Proteins co-immunoprecipitated with XRN1 from Sindbis virus-infected human cells

Sindbis virus is a positive-strand RNA alphavirus that triggers widespread breakdown of host mRNAs during infection. Endogenous XRN1, the cytoplasmic 5'-to-3' exoribonuclease, was immunoprecipitated from infected cultured human cells and compared with a control anti-GFP pull-down from infected cells. The aim was to see which host factors stay with XRN1 during infection.

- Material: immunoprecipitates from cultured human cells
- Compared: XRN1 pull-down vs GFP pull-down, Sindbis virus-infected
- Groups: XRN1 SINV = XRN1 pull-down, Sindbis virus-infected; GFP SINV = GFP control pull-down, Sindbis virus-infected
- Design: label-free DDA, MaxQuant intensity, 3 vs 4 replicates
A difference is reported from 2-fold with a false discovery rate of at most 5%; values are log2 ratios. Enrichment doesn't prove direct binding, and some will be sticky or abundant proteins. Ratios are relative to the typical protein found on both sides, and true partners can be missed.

Of 225 proteins compared, 80 were enriched.

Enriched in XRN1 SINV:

| gene name | accession | name | log2 fold change | replicates agreeing |
| --- | --- | --- | --- | --- |
| RPS3A | P61247 | Small ribosomal subunit protein eS1 | +5.7 | 3/3 |
| DHX9 | Q08211 | ATP-dependent RNA helicase A | +5.7 | 3/3 |
| RPS4X | P62701 | Small ribosomal subunit protein eS4, X isoform | +5.4 | 3/3 |
| CSE1L | P55060 | Exportin-2 | +4.9 | 2/2 |
| IGF2BP1 | Q9NZI8 | Insulin-like growth factor 2 mRNA-binding protein 1 | +4.5 | 3/3 |
| RPS6 | P62753 | Small ribosomal subunit protein eS6 | +4.2 | 3/3 |
| RBM39 | Q14498 | RNA-binding protein 39 | +4.1 | 3/3 |
| RPL23A | P62750 | Large ribosomal subunit protein uL23 | +4.0 | 3/3 |
| DDX21 | Q9NR30 | Nucleolar RNA helicase 2 | +3.8 | 3/3 |
| RPL7 | P18124 | Large ribosomal subunit protein uL30 | +3.5 | 3/3 |
| RPL4 | P36578 | Large ribosomal subunit protein uL4 | +3.2 | 3/3 |
| RPLP0/RPLP0P6 | P05388 | Large ribosomal subunit protein uL10 | +3.0 | 3/3 |
| RPL14 | P50914 | Large ribosomal subunit protein eL14 | +3.0 | 3/3 |
| RPL6 | Q02878 | Large ribosomal subunit protein eL6 | +2.9 | 3/3 |
| RPL35 | P42766 | Large ribosomal subunit protein uL29 | +2.8 | 2/2 |
| RPL27A | P46776 | Large ribosomal subunit protein uL15 | +2.8 | 3/3 |
| SRSF7 | Q16629 | Serine/arginine-rich splicing factor 7 | +2.7 | 3/3 |
| RPS2 | P15880 | Small ribosomal subunit protein uS5 | +2.7 | 3/3 |
| RPS8 | P62241 | Small ribosomal subunit protein eS8 | +2.7 | 3/3 |
| DHX15 | O43143 | ATP-dependent RNA helicase DHX15 | +2.6 | 3/3 |
| RRP1B | Q14684 | Ribosomal RNA processing protein 1 homolog B | +2.6 | 3/3 |
| RPL7A | P62424 | Large ribosomal subunit protein eL8 | +2.6 | 3/3 |
| DDX17 | Q92841 | Probable ATP-dependent RNA helicase DDX17 | +2.5 | 3/3 |
| RPS20 | P60866 | Small ribosomal subunit protein uS10 | +2.4 | 3/3 |
| THRAP3 | Q9Y2W1 | Thyroid hormone receptor-associated protein 3 | +2.3 | 3/3 |
| RPL18A | Q02543 | Large ribosomal subunit protein eL20 | +2.3 | 3/3 |
| RPL13 | P26373 | Large ribosomal subunit protein eL13 | +2.1 | 3/3 |
| SRSF5 | Q13243 | Serine/arginine-rich splicing factor 5 | +1.9 | 3/3 |
| SRRM2 | Q9UQ35 | Serine/arginine repetitive matrix protein 2 | +1.9 | 3/3 |
| SRSF6 | Q13247 | Serine/arginine-rich splicing factor 6 | +1.8 | 3/3 |
| HSPA1A/HSPA1B | P0DMV8 | Heat shock 70 kDa protein 1A | +1.6 | 3/3 |
| HNRNPM | P52272 | Heterogeneous nuclear ribonucleoprotein M | +1.6 | 3/3 |
| SRSF3 | P84103 | Serine/arginine-rich splicing factor 3 | +1.5 | 3/3 |

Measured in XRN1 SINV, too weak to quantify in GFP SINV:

| gene | accession | protein name | replicates detected |
| --- | --- | --- | --- |
| XRN1 | Q8IZH2 | 5'-3' exoribonuclease 1 | 3/3 |
| YTHDC2 | Q9H6S0 | 3'-5' RNA helicase YTHDC2 | 3/3 |
| EDC4 | Q6P2E9 | Enhancer of mRNA-decapping protein 4 | 3/3 |
| RPL26L1/RPL26 | Q9UNX3 | Ribosomal protein uL24-like | 3/3 |
| HNRNPUL1 | Q9BUJ2 | Heterogeneous nuclear ribonucleoprotein U-like protein 1 | 3/3 |
| PATL1 | Q86TB9 | Protein PAT1 homolog 1 | 3/3 |
| GTPBP1 | O00178 | GTP-binding protein 1 | 3/3 |
| RPL19 | P84098 | Large ribosomal subunit protein eL19 | 3/3 |
| RPL31 | P62899 | Large ribosomal subunit protein eL31 | 3/3 |
| MATR3 | P43243 | Matrin-3 | 3/3 |
| DHX30 | Q7L2E3 | ATP-dependent RNA helicase DHX30 | 3/3 |
| RPL10 | P27635 | Large ribosomal subunit protein uL16 | 3/3 |
| RPS17 | P08708 | Small ribosomal subunit protein eS17 | 3/3 |
| RPL36AL/RPL36A | Q969Q0 | Ribosomal protein eL42-like | 3/3 |
| SRSF1 | Q07955 | Serine/arginine-rich splicing factor 1 | 3/3 |
| SRSF10 | O75494 | Serine/arginine-rich splicing factor 10 | 3/3 |
| RPL5 | P46777 | Large ribosomal subunit protein uL18 | 3/3 |
| RPL27 | P61353 | Large ribosomal subunit protein eL27 | 3/3 |
| MOV10 | Q9HCE1 | Helicase MOV-10 | 3/3 |
| MMTAG2 | Q9BU76 | Multiple myeloma tumor-associated protein 2 | 3/3 |
| RPL17 | P18621 | Large ribosomal subunit protein uL22 | 3/3 |
| TOP1 | P11387 | DNA topoisomerase 1 | 3/3 |
| ZC3HAV1 | Q7Z2W4 | Zinc finger CCCH-type antiviral protein 1 | 3/3 |
| NOP2 | P46087 | 28S rRNA (cytosine(4447)-C(5))-methyltransferase | 3/3 |
| RPL9 | P32969 | Large ribosomal subunit protein uL6 | 3/3 |
| DIS3L2 | Q8IYB7 | DIS3-like exonuclease 2 | 3/3 |
| RPL28 | P46779 | Large ribosomal subunit protein eL28 | 3/3 |
| GTPBP4 | Q9BZE4 | GTP-binding protein 4 | 3/3 |
| NKAP | Q8N5F7 | NF-kappa-B-activating protein | 3/3 |
| DDX50 | Q9BQ39 | ATP-dependent RNA helicase DDX50 | 3/3 |
| DDX41 | Q9UJV9 | Probable ATP-dependent RNA helicase DDX41 | 3/3 |
| ELAVL1 | Q15717 | ELAV-like protein 1 | 3/3 |
| BCLAF1 | Q9NYF8 | Bcl-2-associated transcription factor 1 | 3/3 |
| SNRPA1 | P09661 | U2 small nuclear ribonucleoprotein A' | 3/3 |
| NPM1 | P06748 | Nucleophosmin | 3/3 |
| RPS7 | P62081 | Small ribosomal subunit protein eS7 | 3/3 |
| TRA2B | P62995 | Transformer-2 protein homolog beta | 3/3 |
| BRIX1 | Q8TDN6 | Ribosome biogenesis protein BRX1 homolog | 3/3 |
| HNRNPA2B1 | P22626 | Heterogeneous nuclear ribonucleoproteins A2/B1 | 3/3 |
| XRN2 | Q9H0D6 | 5'-3' exoribonuclease 2 | 3/3 |
| RPS15A | P62244 | Small ribosomal subunit protein uS8 | 3/3 |
| FIP1L1 | Q6UN15 | Pre-mRNA 3'-end-processing factor FIP1 | 3/3 |
| RNPS1 | Q15287 | RNA-binding protein with serine-rich domain 1 | 3/3 |
| PTBP1 | P26599 | Polypyrimidine tract-binding protein 1 | 3/3 |
| LARP1 | Q6PKG0 | La-related protein 1 | 3/3 |
| PRP4K | Q13523 | Serine/threonine-protein kinase PRP4 homolog | 3/3 |
| EBNA1BP2 | Q99848 | Probable rRNA-processing protein EBP2 | 3/3 |

XRN1 was recovered with the decay factors EDC4 and PATL1 and with the helicases YTHDC2 and DHX30, along with many ribosomal proteins. Several nuclear RNA-processing proteins are among the enriched rows, including SRSF3, SRSF5, SRSF7, SRRM2, THRAP3, MATR3 and DDX21. Proteins like these can co-purify through shared RNA, so enrichment does not prove a direct contact.